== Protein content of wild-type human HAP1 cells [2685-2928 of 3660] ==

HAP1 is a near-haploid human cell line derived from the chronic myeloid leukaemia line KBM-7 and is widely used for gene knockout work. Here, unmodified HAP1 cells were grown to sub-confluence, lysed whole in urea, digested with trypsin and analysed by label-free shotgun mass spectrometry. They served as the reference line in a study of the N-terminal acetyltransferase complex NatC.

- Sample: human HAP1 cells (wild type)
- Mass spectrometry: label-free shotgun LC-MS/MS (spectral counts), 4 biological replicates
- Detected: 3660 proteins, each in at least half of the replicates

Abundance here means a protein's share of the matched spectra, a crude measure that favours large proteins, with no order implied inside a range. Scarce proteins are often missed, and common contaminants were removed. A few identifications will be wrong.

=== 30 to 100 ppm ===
ABCC4 (ATP-binding cassette sub-family C member 4); ABRACL (Costars family protein ABRACL); ADAM15 (Disintegrin and metalloproteinase domain-containing protein 15); ADAM9 (Disintegrin and metalloproteinase domain-containing protein 9); AIP (AH receptor-interacting protein); AK4 (Adenylate kinase 4, mitochondrial); ALDOC (Fructose-bisphosphate aldolase C); ANKRD28 (Serine/threonine-protein phosphatase 6 regulatory ankyrin repeat subunit A); AP1M1/AP1M2 (AP-1 complex subunit mu-1); APLP2 (Amyloid beta precursor like protein 2).
ARID4B (AT-rich interactive domain-containing protein 4B); ARK2N (Protein ARK2N); ARL6IP1 (ADP-ribosylation factor-like protein 6-interacting protein 1); ASH2L (Set1/Ash2 histone methyltransferase complex subunit ASH2); ASPH (Aspartyl/asparaginyl beta-hydroxylase); ATP6V1H (V-type proton ATPase subunit H); BAX (Apoptosis regulator BAX); BEND3 (BEN domain-containing protein 3); BUD31 (Protein BUD31 homolog); C2orf49 (Ashwin).
CCNA2/CCNA1 (Cyclin-A2); CD59 (CD59 glycoprotein); CD99L2 (CD99 antigen-like protein 2); CDC123 (Translation initiation factor eIF2 assembly protein); CDC23 (Cell division cycle protein 23 homolog); CDC37 (Hsp90 co-chaperone Cdc37); CDK9 (Cyclin-dependent kinase 9); CENPP (Centromere protein P); CEP170/CEP170P1 (Centrosomal protein of 170 kDa); CGAS (Cyclic GMP-AMP synthase).
CHM (Rab proteins geranylgeranyltransferase component A 1); CLASP2 (CLIP-associating protein 2); CLN3 (Battenin); CLTB (Clathrin light chain B); CNOT3 (CCR4-NOT transcription complex subunit 3); COMMD4 (COMM domain-containing protein 4); COMMD9 (COMM domain-containing protein 9); COQ5 (2-methoxy-6-polyprenyl-1,4-benzoquinol methylase, mitochondrial); COX7A2L (Cytochrome c oxidase subunit 7A2-like, mitochondrial); DCTN4 (Dynactin subunit 4).
DDX55 (ATP-dependent RNA helicase DDX55); DHODH (Dihydroorotate dehydrogenase (quinone), mitochondrial); DMAC2 (Distal membrane-arm assembly complex protein 2); DNAJB12 (DnaJ homolog subfamily B member 12); DNAJC10 (DnaJ homolog subfamily C member 10); DNAJC9 (DnaJ homolog subfamily C member 9); DPM1 (Dolichol-phosphate mannosyltransferase subunit 1); DPYS/CRMP1 (Dihydropyrimidinase); DUSP12 (Dual specificity protein phosphatase 12); DYNLRB2/DYNLRB1 (Dynein light chain roadblock-type 2).
EGLN1 (Egl nine homolog 1); ERAL1 (GTPase Era, mitochondrial); ERCC3 (General transcription and DNA repair factor IIH helicase/translocase subunit XPB); ERGIC3 (Endoplasmic reticulum-Golgi intermediate compartment protein 3); FAH (Fumarylacetoacetase); FAM241A (Uncharacterized protein FAM241A); FAM83D (Protein FAM83D); FAU (Ubiquitin-like FUBI-ribosomal protein eS30 fusion protein); FBLL1 (RNA 2'-O-methyltransferase FBLL1); FBXW11/BTRC (F-box/WD repeat-containing protein 11).
FKBP11 (Peptidyl-prolyl cis-trans isomerase FKBP11); FKBP14 (Peptidyl-prolyl cis-trans isomerase FKBP14); FNBP4 (Formin-binding protein 4); FREM2 (FRAS1-related extracellular matrix protein 2); FTO (Alpha-ketoglutarate-dependent dioxygenase FTO); GABARAP/GABARAPL2/GABARAPL1 (Gamma-aminobutyric acid receptor-associated protein); GAK (Cyclin-G-associated kinase); GCFC2 (Intron Large complex component GCFC2); GDPD1 (Lysophospholipase D GDPD1); GIT1 (ARF GTPase-activating protein GIT1).
GLUL (Glutamine synthetase); GNAI1 (Guanine nucleotide-binding protein G(i) subunit alpha-1); GNS (N-acetylglucosamine-6-sulfatase); GPX7 (Glutathione peroxidase 7); GRHPR (Glyoxylate reductase/hydroxypyruvate reductase); GRN (Progranulin); GRPEL2 (GrpE protein homolog 2, mitochondrial); GYS1 (Glycogen [starch] synthase, muscle); HACD2 (Very-long-chain (3R)-3-hydroxyacyl-CoA dehydratase 2); HASPIN (Serine/threonine-protein kinase haspin).
HEATR5A (HEAT repeat-containing protein 5A); HINT2 (Adenosine 5'-monophosphoramidase HINT2); HMGN2 (Non-histone chromosomal protein HMG-17); HSBP1 (Heat shock factor-binding protein 1); HSD17B8 ((3R)-3-hydroxyacyl-CoA dehydrogenase); HTT (Huntingtin); HYPK (Huntingtin-interacting protein K); IFRD2 (Interferon-related developmental regulator 2); IGF1R (Insulin-like growth factor 1 receptor); INPP5A (Inositol polyphosphate-5-phosphatase A).
INTS14 (Integrator complex subunit 14); ITSN2 (Intersectin-2); IVNS1ABP (Influenza virus NS1A-binding protein); KDELR1 (ER lumen protein-retaining receptor 1); KDELR3/KDELR2 (ER lumen protein-retaining receptor 3); KDM5B (Lysine-specific demethylase 5B); KIFC1 (Kinesin-like protein KIFC1); KLF16 (Krueppel-like factor 16); KLRG2 (Killer cell lectin-like receptor subfamily G member 2); KRT18/KRT35 (Keratin, type I cytoskeletal 18).
LAGE3 (EKC/KEOPS complex subunit LAGE3); LAMTOR4 (Ragulator complex protein LAMTOR4); LARP4B (La-related protein 4B); LDAH (Lipid droplet-associated hydrolase); LTV1 (Protein LTV1 homolog); MARK2/MARK4/MARK1 (Serine/threonine-protein kinase MARK2); MAX (Protein max); MAZ (Myc-associated zinc finger protein); MCRIP2 (MAPK regulated corepressor interacting protein 2); MED25/PTOV1 (Mediator of RNA polymerase II transcription subunit 25).
MGME1 (Mitochondrial genome maintenance exonuclease 1); MMAB (Corrinoid adenosyltransferase MMAB); MOB1B/MOB1A (MOB kinase activator 1B); MPC2 (Mitochondrial pyruvate carrier 2); MPST (3-mercaptopyruvate sulfurtransferase); MRE11 (Double-strand break repair protein MRE11); MRPL48 (Large ribosomal subunit protein mL48); MRPS11 (Small ribosomal subunit protein uS11m); MRPS16 (Small ribosomal subunit protein bS16m); MRS2 (Magnesium transporter MRS2 homolog, mitochondrial).
NAF1 (H/ACA ribonucleoprotein complex non-core subunit NAF1); NCBP2 (Nuclear cap-binding protein subunit 2); NDUFAF4 (NADH dehydrogenase [ubiquinone] 1 alpha subcomplex assembly factor 4); NDUFB11 (NADH dehydrogenase [ubiquinone] 1 beta subcomplex subunit 11, mitochondrial); NHEJ1 (Non-homologous end-joining factor 1); NHERF2 (Na(+)/H(+) exchange regulatory cofactor NHE-RF2); NHLRC2 (NHL repeat-containing protein 2); NOL12 (Nucleolar protein 12); NOP10 (H/ACA ribonucleoprotein complex subunit 3); NOP53 (Ribosome biogenesis protein NOP53).
NR2F6 (Nuclear receptor subfamily 2 group F member 6); NT5DC1 (5'-nucleotidase domain-containing protein 1); NUDT12 (NAD-capped RNA hydrolase NUDT12); NUMB (Protein numb homolog); OCLN (Occludin); P4HA2 (Prolyl 4-hydroxylase subunit alpha-2); PACSIN2 (Protein kinase C and casein kinase substrate in neurons protein 2); PAWR (PRKC apoptosis WT1 regulator protein); PAXIP1 (PAX-interacting protein 1); PDXDC2P/PDXDC1 (Putative pyridoxal-dependent decarboxylase domain-containing protein 2).
PECR (Peroxisomal trans-2-enoyl-CoA reductase); PHF8 (Histone lysine demethylase PHF8); PHIP/BRWD1 (PH-interacting protein); PHPT1 (14 kDa phosphohistidine phosphatase); PLP2 (Proteolipid protein 2); PODXL (Podocalyxin); POLA2 (DNA polymerase alpha subunit B); POLR2F (DNA-directed RNA polymerases I, II, and III subunit RPABC2); POM121B/POM121C/POMZP3 (Putative nuclear envelope pore membrane protein POM 121B); PPM1F (Protein phosphatase 1F).
PPP4R1 (Serine/threonine-protein phosphatase 4 regulatory subunit 1); PPP4R3B (Serine/threonine-protein phosphatase 4 regulatory subunit 3B); PREP (Prolyl endopeptidase); PREPL (Prolyl endopeptidase-like); PRKACA/PRKACB (cAMP-dependent protein kinase catalytic subunit alpha); PRORP (Mitochondrial ribonuclease P catalytic subunit); PRR12 (Proline-rich protein 12); PTPN2 (Tyrosine-protein phosphatase non-receptor type 2); RAD23A (UV excision repair protein RAD23 homolog A); RBBP5 (Retinoblastoma-binding protein 5).
RBFOX3/RBFOX2/RBFOX1 (RNA binding protein fox-1 homolog 3); RBM42 (RNA-binding protein 42); RBM45 (RNA-binding protein 45); RBM7 (RNA-binding protein 7); RBX1 (E3 ubiquitin-protein ligase RBX1); RECQL5 (ATP-dependent DNA helicase Q5); RELL1 (RELT-like protein 1); RIDA (2-iminobutanoate/2-iminopropanoate deaminase); RIOX2 (Ribosomal oxygenase 2); RLIM (E3 ubiquitin-protein ligase RLIM).
RMDN1 (Regulator of microtubule dynamics protein 1); RPAP1 (RNA polymerase II-associated protein 1); RRAGB/RRAGA (Ras-related GTP-binding protein B); RTN4IP1 (NAD(P)H oxidoreductase RTN4IP1, mitochondrial); SAAL1 (Protein SAAL1); SCAF8 (SR-related and CTD-associated factor 8); SDHD (Succinate dehydrogenase [ubiquinone] cytochrome b small subunit, mitochondrial); SEC61A2 (Protein transport protein Sec61 subunit alpha isoform 2); SELENOF (Selenoprotein F); SETD2 (Histone-lysine N-methyltransferase SETD2).
SFXN4 (Sideroflexin-4); SH3BGRL (Adapter SH3BGRL); SINHCAF (SIN3-HDAC complex-associated factor); SLC25A29 (Mitochondrial basic amino acids transporter); SLC26A6 (Solute carrier family 26 member 6); SLC27A2 (Long-chain fatty acid transport protein 2); SLC39A14 (Metal cation symporter ZIP14); SLC52A2/SLC52A1 (Solute carrier family 52, riboflavin transporter, member 2); SMAD1 (Mothers against decapentaplegic homolog 1); SP3 (Transcription factor Sp3).
SPAG9 (C-Jun-amino-terminal kinase-interacting protein 4); SPCS3 (Signal peptidase complex subunit 3); SPG11 (Spatacsin); SPIN3/SPIN2A/SPIN2B/… (Spindlin-3); SRFBP1 (Serum response factor-binding protein 1); SRSF4 (Serine/arginine-rich splicing factor 4); STAM2/STAM (Signal transducing adapter molecule 2); STIM1 (Stromal interaction molecule 1); STK11IP (Serine/threonine-protein kinase 11-interacting protein); STRN4 (Striatin-4).
SWAP70 (Switch-associated protein 70); SYNE2 (Nesprin-2); SYNJ2BP (Synaptojanin-2-binding protein); TAF6L (TAF6-like RNA polymerase II p300/CBP-associated factor-associated factor 65 kDa subunit 6L); TFB2M (Dimethyladenosine transferase 2, mitochondrial); THUMPD1 (THUMP domain-containing protein 1); TIGAR (Fructose-2,6-bisphosphatase TIGAR); TIMELESS (Protein timeless homolog); TIMM17B (Mitochondrial import inner membrane translocase subunit Tim17-B); TMED9 (Transmembrane emp24 domain-containing protein 9).
TMEM165 (Putative divalent cation/proton antiporter TMEM165); TMEM69 (Transmembrane protein 69); TMEM97 (Sigma intracellular receptor 2); TOMM5 (Mitochondrial import receptor subunit TOM5 homolog); TOP3B/TOP3A (DNA topoisomerase 3-beta-1); TPP1 (Tripeptidyl-peptidase 1); TRIM27/TRIM39 (Zinc finger protein RFP); TRMT61A (tRNA (adenine(58)-N(1))-methyltransferase catalytic subunit TRMT61A); TTF2 (Transcription termination factor 2); TTYH3 (Protein tweety homolog 3).
TXNDC15 (Thioredoxin domain-containing protein 15); UBE2E1 (Ubiquitin-conjugating enzyme E2 E1); UBE2E3 (Ubiquitin-conjugating enzyme E2 E3); UBE3C (Ubiquitin-protein ligase E3C); UFM1 (Ubiquitin-fold modifier 1); UIMC1 (BRCA1-A complex subunit RAP80); UPF3B (Regulator of nonsense transcripts 3B); UQCC2 (Ubiquinol-cytochrome c reductase complex assembly factor 2); USP24 (Ubiquitin carboxyl-terminal hydrolase 24); USP36 (Ubiquitin carboxyl-terminal hydrolase 36).
USP48 (Ubiquitin carboxyl-terminal hydrolase 48); VAPB (Vesicle-associated membrane protein-associated protein B/C); VASP (Vasodilator-stimulated phosphoprotein); VPS16 (Vacuolar protein sorting-associated protein 16 homolog); VPS52 (Vacuolar protein sorting-associated protein 52 homolog); XRCC1 (DNA repair protein XRCC1); YIF1B (Protein YIF1B); YY2/YY1/ZFP42 (Transcription factor YY2); ZFC3H1 (Zinc finger C3H1 domain-containing protein); ZNF146 (Zinc finger protein OZF).
ZNF24 (Zinc finger protein 24); ZNF318 (Zinc finger protein 318); ZNF592 (Zinc finger protein 592); ZZEF1 (Zinc finger ZZ-type and EF-hand domain-containing protein 1).